Nuclear egress protein 1 (NEC1) in Human cytomegalovirus

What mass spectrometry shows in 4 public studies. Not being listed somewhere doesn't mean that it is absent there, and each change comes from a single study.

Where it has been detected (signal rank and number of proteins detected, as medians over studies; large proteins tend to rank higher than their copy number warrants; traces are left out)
HFFF-TERT fibroblasts (Homo sapiens with Human betaherpesvirus 5)  rank 1800 of 7800 (1 study)
HFFF2 cells (Homo sapiens with Human betaherpesvirus 5)  rank 2200 of 6800 (1 study)
fibroblasts (Homo sapiens with human cytomegalovirus)  rank 4100 of 6600 (1 study)

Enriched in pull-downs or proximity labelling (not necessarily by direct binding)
lncRNA RAP-MS pull-downs from human foreskin fibroblasts lytically infected with HCMV Toledo; RNA4.9 sense probe vs antisense probe: quantified only in RNA4.9 sense (n=2)